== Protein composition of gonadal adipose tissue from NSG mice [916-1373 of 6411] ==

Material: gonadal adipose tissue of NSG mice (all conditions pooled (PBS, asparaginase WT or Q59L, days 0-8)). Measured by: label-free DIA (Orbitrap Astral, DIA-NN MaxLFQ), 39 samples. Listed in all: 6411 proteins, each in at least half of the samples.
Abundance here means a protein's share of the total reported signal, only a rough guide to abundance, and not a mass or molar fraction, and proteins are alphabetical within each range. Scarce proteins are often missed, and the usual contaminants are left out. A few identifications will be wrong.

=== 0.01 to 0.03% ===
- Abcd3 ATP-binding cassette sub-family D member 3
- Ablim1 Actin-binding LIM protein 1
- Acacb Acetyl-CoA carboxylase 2
- Acad10 Acyl-CoA dehydrogenase family member 10
- Acp6 Lysophosphatidic acid phosphatase type 6
- Acss3 Acyl-CoA synthetase short-chain family member 3, mitochondrial
- Actr1a Alpha-centractin
- Acy3 N-acyl-aromatic-L-amino acid amidohydrolase (carboxylate-forming)
- Adk Adenosine kinase
- Adss2 Adenylosuccinate synthetase isozyme 2
- Afg2a ATPase family gene 2 protein homolog A
- Afm Afamin
- Agpat1 1-acyl-sn-glycerol-3-phosphate acyltransferase alpha
- Agpat3 1-acyl-sn-glycerol-3-phosphate acyltransferase gamma
- Ahcyl2 Putative adenosylhomocysteinase 3
- Ahsa1 Activator of 90 kDa heat shock protein ATPase homolog 1
- Aimp1 Aminoacyl tRNA synthase complex-interacting multifunctional protein 1
- Aip AH receptor-interacting protein
- Akr1c13 Aldo-keto reductase family 1 member C13
- Akr7a2 Aflatoxin B1 aldehyde reductase member 2
- Akt2 RAC-beta serine/threonine-protein kinase
- Aldh3a2 Aldehyde dehydrogenase family 3 member A2
- Aldh7a1 Alpha-aminoadipic semialdehyde dehydrogenase
- Ano10 Anoctamin-10
- Anpep Aminopeptidase N
- Anxa11 Annexin A11
- Aox1 Aldehyde oxidase 1
- Ap1m1 AP-1 complex subunit mu-1
- Ap2a2 AP-2 complex subunit alpha-2
- Ap2b1 AP-2 complex subunit beta
- Apex1 DNA repair nuclease/redox regulator APEX1
- Apip Methylthioribulose-1-phosphate dehydratase
- Apoc1 Apolipoprotein C-I
- Apoo MICOS complex subunit Mic26
- Apool MICOS complex subunit Mic27
- Aprt Adenine phosphoribosyltransferase
- Arcn1 Coatomer subunit delta
- Arf6 ADP-ribosylation factor 6
- Arhgap1 Rho GTPase-activating protein 1
- Arhgdib Rho GDP-dissociation inhibitor 2
- Arl3 ADP-ribosylation factor-like protein 3
- Arl8b ADP-ribosylation factor-like protein 8B
- Arpc3 Actin-related protein 2/3 complex subunit 3
- Asl Argininosuccinate lyase
- Atp1b3 Sodium/potassium-transporting ATPase subunit beta-3
- Atp2b4 Plasma membrane calcium-transporting ATPase 4
- Atp5mg ATP synthase F(0) complex subunit g, mitochondrial
- Atp6v1f V-type proton ATPase subunit F
- Atp6v1g1 V-type proton ATPase subunit G 1
- Auh Methylglutaconyl-CoA hydratase, mitochondrial
- Basp1 Brain acid soluble protein 1
- Bckdhb 2-oxoisovalerate dehydrogenase subunit beta, mitochondrial
- Bcl2l13 Bcl-2-like protein 13
- Bin1 Myc box-dependent-interacting protein 1
- Blmh Bleomycin hydrolase
- Bola1 BolA-like protein 1
- Bpgm Bisphosphoglycerate mutase
- Bpnt1 3'(2'),5'-bisphosphate nucleotidase 1
- Bzw1 eIF5-mimic protein 2
- C1qb Complement C1q subcomponent subunit B
- C1qtnf9 Complement C1q and tumor necrosis factor-related protein 9
- C7 Complement component C7
- Camk1 Calcium/calmodulin-dependent protein kinase type 1
- Camk2d Calcium/calmodulin-dependent protein kinase type II subunit delta
- Cand1 Cullin-associated NEDD8-dissociated protein 1
- Caprin1 Caprin-1
- Cbr2 Carbonyl reductase [NADPH] 2
- Cbr4 3-oxoacyl-[acyl-carrier-protein] reductase
- Cbx1 Chromobox protein homolog 1
- Cbx3 Chromobox protein homolog 3
- Cct5 T-complex protein 1 subunit epsilon
- Chdh Choline dehydrogenase, mitochondrial
- Chmp4b Charged multivesicular body protein 4b
- Cirbp Cold-inducible RNA-binding protein
- Clpp ATP-dependent Clp protease proteolytic subunit, mitochondrial
- Cnn1 Calponin-1
- Col14a1 Collagen alpha-1(XIV) chain
- Col18a1 Collagen alpha-1(XVIII) chain
- Col3a1 Collagen alpha-1(III) chain
- Col6a6 Collagen alpha-6(VI) chain
- Copb1 Coatomer subunit beta
- Copg1 Coatomer subunit gamma-1
- Cops4 COP9 signalosome complex subunit 4
- Coro1a Coronin-1A
- Coro1b Coronin-1B
- Coro1c Coronin-1C
- Cox6c Cytochrome c oxidase subunit 6C
- Cpa3 Mast cell carboxypeptidase A
- Cpne1 Copine-1
- Creg1 Protein CREG1
- Crk Adapter molecule crk
- Cryl1 Lambda-crystallin homolog
- Cryz Quinone oxidoreductase
- Csde1 Cold shock domain-containing protein E1
- Czib CXXC motif containing zinc binding protein
- D2hgdh D-2-hydroxyglutarate dehydrogenase, mitochondrial
- Dab2 Disabled homolog 2
- Dad1 Dolichyl-diphosphooligosaccharide--protein glycosyltransferase subunit DAD1
- Dag1 Dystroglycan 1
- Dcps m7GpppX diphosphatase
- Dctn1 Dynactin subunit 1
- Ddx19a ATP-dependent RNA helicase DDX19A
- Derl1 Derlin-1
- Dgat1 Diacylglycerol O-acyltransferase 1
- Dglucy D-glutamate cyclase, mitochondrial
- Dhrs1 Dehydrogenase/reductase SDR family member 1
- Dnaja3 DnaJ homolog subfamily A member 3, mitochondrial
- Dnajb11 DnaJ homolog subfamily B member 11
- Dnajc25 DnaJ homolog subfamily C member 25
- Dnm2 Dynamin-2
- Dpm1 Dolichol-phosphate mannosyltransferase subunit 1
- Dpp3 Dipeptidyl peptidase 3
- Dpp4 Dipeptidyl peptidase 4
- Dpp7 Dipeptidyl peptidase 2
- Dpysl3 Dihydropyrimidinase-related protein 3
- Dync1h1 Cytoplasmic dynein 1 heavy chain 1
- Dync1i2 Cytoplasmic dynein 1 intermediate chain 2
- Dynlrb1 Dynein light chain roadblock-type 1
- Echdc2 Enoyl-CoA hydratase domain-containing protein 2, mitochondrial
- Echdc3 Enoyl-CoA hydratase domain-containing protein 3, mitochondrial
- Efhd2 EF-hand domain-containing protein D2
- Egfr Epidermal growth factor receptor
- Eif1 Eukaryotic translation initiation factor 1
- Eif2s2 Eukaryotic translation initiation factor 2 subunit 2
- Eif2s3x Eukaryotic translation initiation factor 2 subunit 3, X-linked
- Eif3a Eukaryotic translation initiation factor 3 subunit A
- Eif3b Eukaryotic translation initiation factor 3 subunit B
- Eif3c Eukaryotic translation initiation factor 3 subunit C
- Eif3d Eukaryotic translation initiation factor 3 subunit D
- Eif3f Eukaryotic translation initiation factor 3 subunit F
- Eif3g Eukaryotic translation initiation factor 3 subunit G
- Eif3h Eukaryotic translation initiation factor 3 subunit H
- Eif3i Eukaryotic translation initiation factor 3 subunit I
- Eif3k Eukaryotic translation initiation factor 3 subunit K
- Eif3l Eukaryotic translation initiation factor 3 subunit L
- Eif4g1 Eukaryotic translation initiation factor 4 gamma 1
- Eif4h Eukaryotic translation initiation factor 4H
- Elavl1 ELAV-like protein 1
- Emc1 ER membrane protein complex subunit 1
- Emc4 ER membrane protein complex subunit 4
- Eml2 Echinoderm microtubule-associated protein-like 2
- Epb41 Protein 4.1
- Eprs1 Bifunctional glutamate/proline--tRNA ligase
- Eps15 Epidermal growth factor receptor substrate 15
- Erh Enhancer of rudimentary homolog
- Ermp1 Endoplasmic reticulum metallopeptidase 1
- Erp44 Endoplasmic reticulum resident protein 44
- Evpl Envoplakin
- Exoc5 Exocyst complex component 5
- Ezr Ezrin
- F11r Junctional adhesion molecule A
- Fam136a Protein FAM136A
- Farsb Phenylalanine--tRNA ligase beta subunit
- Fermt2 Fermitin family homolog 2
- Fgf1 Fibroblast growth factor 1
- Fis1 Mitochondrial fission 1 protein
- Fkbp3 Peptidyl-prolyl cis-trans isomerase FKBP3
- Fkbp7 Peptidyl-prolyl cis-trans isomerase FKBP7
- Fkbp9 Peptidyl-prolyl cis-trans isomerase FKBP9
- Flnc Filamin-C
- Fmo2 Dimethylaniline monooxygenase [N-oxide-forming] 2
- Fn3krp Ketosamine-3-kinase
- Ftl1 Ferritin light chain 1
- Fubp1 Far upstream element-binding protein 1
- Fxr1 RNA-binding protein FXR1
- Galk1 Galactokinase
- Galm Galactose mutarotase
- Ganc Neutral alpha-glucosidase C
- Gars1 Glycine--tRNA ligase
- Gbp2 Guanylate-binding protein 2
- Gcdh Glutaryl-CoA dehydrogenase, mitochondrial
- Gchfr GTP cyclohydrolase 1 feedback regulatory protein
- Gclc Glutamate--cysteine ligase catalytic subunit
- Gid8 Glucose-induced degradation protein 8 homolog
- Glb1l2 Beta-galactosidase-1-like protein 2
- Glrx Glutaredoxin-1
- Gm2a Ganglioside GM2 activator
- Gmfb Glia maturation factor beta
- Gmppb Mannose-1-phosphate guanylyltransferase catalytic subunit beta
- Gna13 Guanine nucleotide-binding protein subunit alpha-13
- Gnaq Guanine nucleotide-binding protein G(q) subunit alpha
- Gnpda1 Glucosamine-6-phosphate deaminase 1
- Gpat4 Glycerol-3-phosphate acyltransferase 4
- Gpd1l Glycerol-3-phosphate dehydrogenase 1-like protein
- Gpd2 Glycerol-3-phosphate dehydrogenase, mitochondrial
- Gphn Gephyrin
- Gpld1 Phosphatidylinositol-glycan-specific phospholipase D
- Grb2 Growth factor receptor-bound protein 2
- Gspt1 Eukaryotic peptide chain release factor GTP-binding subunit ERF3A
- Gstt3 Glutathione S-transferase theta-3
- Gys1 Glycogen [starch] synthase, muscle
- H1-1 Histone H1.1
- H2-Q4 Histocompatibility 2, Q region locus 4
- H2-Q9 H-2 class I histocompatibility antigen, Q9 alpha chain
- H3-5/H3c1/H3c2/… Histone H3.3C
- Hars1 Histidine--tRNA ligase, cytoplasmic
- Hdac1 Histone deacetylase 1
- Hdgfl3 Hepatoma-derived growth factor-related protein 3
- Hdhd3 Haloacid dehalogenase-like hydrolase domain-containing protein 3
- Hk1 Hexokinase-1
- Hk2 Hexokinase-2
- Hm13 Signal peptide peptidase
- Hmgcl Hydroxymethylglutaryl-CoA lyase, mitochondrial
- Hmgcs2 Hydroxymethylglutaryl-CoA synthase, mitochondrial
- Hnrnpa0 Heterogeneous nuclear ribonucleoprotein A0
- Hnrnph2 Heterogeneous nuclear ribonucleoprotein H2
- Hnrnpul2 Heterogeneous nuclear ribonucleoprotein U-like protein 2
- Hp1bp3 Heterochromatin protein 1-binding protein 3
- Hsd17b11 Estradiol 17-beta-dehydrogenase 11
- Hspa12a Heat shock 70 kDa protein 12A
- Hspa1b/Hspa1a Heat shock 70 kDa protein 1B
- Hspb8 Heat shock protein beta-8
- Htatip2 Protein HTATIP2
- Htra2 Serine protease HTRA2, mitochondrial
- Igfbp7 Insulin-like growth factor-binding protein 7
- Il1r1 Interleukin-1 receptor type 1
- Iqgap1 Ras GTPase-activating-like protein IQGAP1
- Isca2 Iron-sulfur cluster assembly 2 homolog, mitochondrial
- Iscu Iron-sulfur cluster assembly enzyme ISCU
- Isg15 Ubiquitin-like protein ISG15
- Isoc2a Isochorismatase domain-containing protein 2A
- Itih1 Inter-alpha-trypsin inhibitor heavy chain H1
- Itih2 Inter-alpha-trypsin inhibitor heavy chain H2
- Itpa Inosine triphosphate pyrophosphatase
- Kank2 KN motif and ankyrin repeat domain-containing protein 2
- Kars1 Lysine--tRNA ligase
- Kctd12 BTB/POZ domain-containing protein KCTD12
- Kdsr 3-ketodihydrosphingosine reductase
- Khdrbs1 KH domain-containing, RNA-binding, signal transduction-associated protein 1
- Kpna3 Importin subunit alpha-4
- Kras GTPase KRas
- Krit1 Krev interaction trapped protein 1
- Krt7 Keratin, type II cytoskeletal 7
- Kyat3 Kynurenine--oxoglutarate transaminase 3
- Lamtor1 Ragulator complex protein LAMTOR1
- Lamtor5 Ragulator complex protein LAMTOR5
- Lars1 Leucine--tRNA ligase, cytoplasmic
- Ldah Lipid droplet-associated hydrolase
- Lgals12 Galectin-12
- Lgals3 Galectin-3
- Lman2l VIP36-like protein
- Lonp1 Lon protease homolog, mitochondrial
- Lpcat3 Lysophospholipid acyltransferase 5
- Lpp Lipoma-preferred partner homolog
- Lsm3 U6 snRNA-associated Sm-like protein LSm3
- Ltc4s Leukotriene C4 synthase
- Lyplal1 Lysophospholipase-like protein 1
- Map2k2 Dual specificity mitogen-activated protein kinase kinase 2
- Mapk1 Mitogen-activated protein kinase 1
- Mapre1 Microtubule-associated protein RP/EB family member 1
- Mcts1 Malignant T-cell-amplified sequence 1
- Mecr Enoyl-[acyl-carrier-protein] reductase, mitochondrial
- Mesd LRP chaperone MESD
- Mgst3 Glutathione S-transferase 3, mitochondrial
- Mpdu1 Mannose-P-dolichol utilization defect 1 protein
- Mrc1 Macrophage mannose receptor 1
- Mtap S-methyl-5'-thioadenosine phosphorylase
- Mtatp8 ATP synthase F(0) complex subunit 8
- Mtch2 Mitochondrial carrier homolog 2
- Mtdh Protein LYRIC
- Mthfd1 C-1-tetrahydrofolate synthase, cytoplasmic
- Mtnd1 NADH-ubiquinone oxidoreductase chain 1
- Myh1 Myosin-1
- Mylk Myosin light chain kinase, smooth muscle
- Nagk N-acetyl-D-glucosamine kinase
- Napg Gamma-soluble NSF attachment protein
- Nars1 Asparagine--tRNA ligase, cytoplasmic
- Ndufa5 NADH dehydrogenase [ubiquinone] 1 alpha subcomplex subunit 5
- Ndufb4 NADH dehydrogenase [ubiquinone] 1 beta subcomplex subunit 4
- Ndufs6 NADH dehydrogenase [ubiquinone] iron-sulfur protein 6, mitochondrial
- Ndufv3 NADH dehydrogenase [ubiquinone] flavoprotein 3, mitochondrial
- Nfib Nuclear factor 1 B-type
- Nfs1 Cysteine desulfurase
- Nfu1 NFU1 iron-sulfur cluster scaffold homolog, mitochondrial
- Nherf1 Na(+)/H(+) exchange regulatory cofactor NHE-RF1
- Nipsnap2 Protein NipSnap homolog 2
- Nln Neurolysin, mitochondrial
- Nnt NAD(P) transhydrogenase, mitochondrial
- Nol3 Nucleolar protein 3
- Nomo1 BOS complex subunit NOMO1
- Npepl1 Probable aminopeptidase NPEPL1
- Npl N-acetylneuraminate lyase
- Nsf Vesicle-fusing ATPase
- Nsfl1c NSFL1 cofactor p47
- Nt5c 5'(3')-deoxyribonucleotidase, cytosolic type
- Nudcd2 NudC domain-containing protein 2
- Nudt12 NAD-capped RNA hydrolase NUDT12
- Nudt2 Bis(5'-nucleosyl)-tetraphosphatase [asymmetrical]
- Nudt5 ADP-sugar pyrophosphatase
- Nup93 Nuclear pore complex protein Nup93
- Oat Ornithine aminotransferase, mitochondrial
- Ormdl2 ORM1-like protein 2
- Otub1 Ubiquitin thioesterase OTUB1
- Pak2 Serine/threonine-protein kinase PAK 2
- Pakap PALM2-AKAP2 fusion protein
- Palld Palladin
- Palmd Palmdelphin
- Paox Peroxisomal N(1)-acetyl-spermine/spermidine oxidase
- Park7 Parkinson disease protein 7 homolog
- Pcyox1 Prenylcysteine oxidase 1
- Pdcd5 Programmed cell death protein 5
- Pdcd6ip Programmed cell death 6-interacting protein
- Pde12 2',5'-phosphodiesterase 12
- Pdlim7 PDZ and LIM domain protein 7
- Pecam1 Platelet endothelial cell adhesion molecule
- Pex3 Peroxisomal biogenesis factor 3
- Pfdn1 Prefoldin subunit 1
- Pfkm ATP-dependent 6-phosphofructokinase, muscle type
- Pfkp ATP-dependent 6-phosphofructokinase, platelet type
- Pfn2 Profilin-2
- Pgm2 Phosphopentomutase
- Phyhd1 Phytanoyl-CoA dioxygenase domain-containing protein 1
- Picalm Phosphatidylinositol-binding clathrin assembly protein
- Pitpna Phosphatidylinositol transfer protein alpha isoform
- Pla2g15 Lysosomal phospholipase A and acyltransferase
- Plaat3 Phospholipase A and acyltransferase 3
- Plcd1 1-phosphatidylinositol 4,5-bisphosphate phosphodiesterase delta-1
- Plgrkt Plasminogen receptor (KT)
- Plod1 Procollagen-lysine,2-oxoglutarate 5-dioxygenase 1
- Plpbp Pyridoxal phosphate homeostasis protein
- Pmm2 Phosphomannomutase 2
- Pmpca Mitochondrial-processing peptidase subunit alpha
- Pmpcb Mitochondrial-processing peptidase subunit beta
- Pnpo Pyridoxine-5'-phosphate oxidase
- Pon1 Serum paraoxonase/arylesterase 1
- Pon2 Serum paraoxonase/arylesterase 2
- Postn Periostin
- Ppa2 Inorganic pyrophosphatase 2, mitochondrial
- Ppid Peptidyl-prolyl cis-trans isomerase D
- Ppp1r7 Protein phosphatase 1 regulatory subunit 7
- Ppp2r2a Serine/threonine-protein phosphatase 2A 55 kDa regulatory subunit B alpha isoform
- Ppp3ca Protein phosphatase 3 catalytic subunit alpha
- Prep Prolyl endopeptidase
- Prpf19 Pre-mRNA-processing factor 19
- Prps2 Ribose-phosphate pyrophosphokinase 2
- Prxl2b Prostamide/prostaglandin F synthase
- Psap Prosaposin
- Psmb10 Proteasome subunit beta type-10
- Psmb8 Proteasome subunit beta type-8
- Psmc1 26S proteasome regulatory subunit 4
- Psmd1 26S proteasome non-ATPase regulatory subunit 1
- Psmd11 26S proteasome non-ATPase regulatory subunit 11
- Psmd12 26S proteasome non-ATPase regulatory subunit 12
- Psmd13 26S proteasome non-ATPase regulatory subunit 13
- Psmd3 26S proteasome non-ATPase regulatory subunit 3
- Psmd5 26S proteasome non-ATPase regulatory subunit 5
- Psmd7 26S proteasome non-ATPase regulatory subunit 7
- Psmd9 26S proteasome non-ATPase regulatory subunit 9
- Ptgr2 Prostaglandin reductase 2
- Ptgr3 Prostaglandin reductase-3
- Ptpn11 Tyrosine-protein phosphatase non-receptor type 11
- Pygl Glycogen phosphorylase, liver form
- QNG1 Queuosine 5'-phosphate N-glycosylase/hydrolase
- Rab21 Ras-related protein Rab-21
- Rab32 Ras-related protein Rab-32
- Rabif Guanine nucleotide exchange factor MSS4
- Rala Ras-related protein Ral-A
- Ranbp1 Ran-specific GTPase-activating protein
- Rbmx RNA-binding motif protein, X chromosome
- Rbpms RNA-binding protein with multiple splicing
- Rcn3 Reticulocalbin-3
- Rexo2 Oligoribonuclease, mitochondrial
- Rida 2-iminobutanoate/2-iminopropanoate deaminase
- Rpe Ribulose-phosphate 3-epimerase
- Rpia Ribose-5-phosphate isomerase
- Rpl10 Large ribosomal subunit protein uL16
- Rpl30 Large ribosomal subunit protein eL30
- Rpl35a Large ribosomal subunit protein eL33
- Rpl36 Large ribosomal subunit protein eL36
- Rps6ka3 Ribosomal protein S6 kinase alpha-3
- Rraga Ras-related GTP-binding protein A
- Rragc Ras-related GTP-binding protein C
- Rtcb RNA-splicing ligase RtcB homolog
- Ruvbl1 RuvB-like 1
- Samhd1 Deoxynucleoside triphosphate triphosphohydrolase SAMHD1
- Samm50 Sorting and assembly machinery component 50 homolog
- Sbds Ribosome maturation protein SBDS
- Sdr39u1 Epimerase family protein SDR39U1
- Sec23a Protein transport protein Sec23A
- Sec31a Protein transport protein Sec31A
- Sec61b Protein transport protein Sec61 subunit beta
- Sema4f Semaphorin-4F
- Septin8 Septin-8
- Septin9 Septin-9
- Serbp1 SERPINE1 mRNA-binding protein 1
- Serpinb1a Leukocyte elastase inhibitor A
- Serpinf1 Pigment epithelium-derived factor
- Sgcb Beta-sarcoglycan
- Sgce Epsilon-sarcoglycan
- Slc16a1 Monocarboxylate transporter 1
- Slc1a5 Neutral amino acid transporter B(0)
- Slc25a22 Mitochondrial glutamate carrier 1
- Snrpd1 Small nuclear ribonucleoprotein Sm D1
- Snrpd2 Small nuclear ribonucleoprotein Sm D2
- Snrpe Small nuclear ribonucleoprotein E
- Snrpg Small nuclear ribonucleoprotein G
- Snx3 Sorting nexin-3
- Snx5 Sorting nexin-5
- Snx6 Sorting nexin-6
- Sord Sorbitol dehydrogenase
- Sparc SPARC
- Spr Sepiapterin reductase
- Spta1 Spectrin alpha chain, erythrocytic 1
- Srm Spermidine synthase
- Srsf3 Serine/arginine-rich splicing factor 3
- Srsf7 Serine/arginine-rich splicing factor 7
- Ssr4 Translocon-associated protein subunit delta
- Steap3 Metalloreductase STEAP3
- Stom Stomatin
- Strap Serine-threonine kinase receptor-associated protein
- Stt3a Dolichyl-diphosphooligosaccharide--protein glycosyltransferase subunit STT3A
- Stx7 Syntaxin-7
- Suclg2 Succinate--CoA ligase [GDP-forming] subunit beta, mitochondrial
- Sult1a1 Sulfotransferase 1A1
- Tardbp TAR DNA-binding protein 43
- Tars1 Threonine--tRNA ligase 1, cytoplasmic
- Tbcb Tubulin-folding cofactor B
- Tecr Very-long-chain enoyl-CoA reductase
- Tfg TFG protein
- Timm50 Mitochondrial import inner membrane translocase subunit TIM50
- Timm8a1 Mitochondrial import inner membrane translocase subunit Tim8 A
- Tinagl1 Tubulointerstitial nephritis antigen-like
- Tln2 Talin-2
- Tmed2 Transmembrane emp24 domain-containing protein 2
- Tmed5 Transmembrane emp24 domain-containing protein 5
- Tmed9 Transmembrane emp24 domain-containing protein 9
- Tmem120b Transmembrane protein 120B
- Tmod3 Tropomodulin-3
- Tmpo Lamina-associated polypeptide 2, isoforms alpha/zeta
- Tmx2 Thioredoxin-related transmembrane protein 2
- Tnnt3 Troponin T, fast skeletal muscle
- Trarg1 Trafficking regulator of GLUT4 1
- Tsc22d4 TSC22 domain family protein 4
- Ttc38 Tetratricopeptide repeat protein 38
- Ttll12 Tubulin--tyrosine ligase-like protein 12
- Twf1 Twinfilin-1
- Txndc12 Thioredoxin domain-containing protein 12
- Txnrd1 Thioredoxin reductase 1, cytoplasmic
- Ubqln2 Ubiquilin-2
- Ugt1a7 UDP-glucuronosyltransferase 1A7
- Upf1 Regulator of nonsense transcripts 1
- Uqcr10 Cytochrome b-c1 complex subunit 9
- Vapb Vesicle-associated membrane protein-associated protein B
- Vma21 Vacuolar ATPase assembly integral membrane protein Vma21
- Vps26b Vacuolar protein sorting-associated protein 26B
- Vps29 Vacuolar protein sorting-associated protein 29
- Vps4b Vacuolar protein sorting-associated protein 4B
- Vwa5a von Willebrand factor A domain-containing protein 5A
- Vwa8 von Willebrand factor A domain-containing protein 8
- Wars1 Tryptophan--tRNA ligase, cytoplasmic
- Wdr12 Ribosome biogenesis protein WDR12
- Xpnpep1 Xaa-Pro aminopeptidase 1
- Yars1 Tyrosine--tRNA ligase, cytoplasmic
- Ykt6 Synaptobrevin homolog YKT6

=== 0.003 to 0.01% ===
- Acot13 Acyl-coenzyme A thioesterase 13
- Eif4ebp1 Eukaryotic translation initiation factor 4E-binding protein 1
- Kgd4 Alpha-ketoglutarate dehydrogenase component 4
- Uck1 Uridine-cytidine kinase 1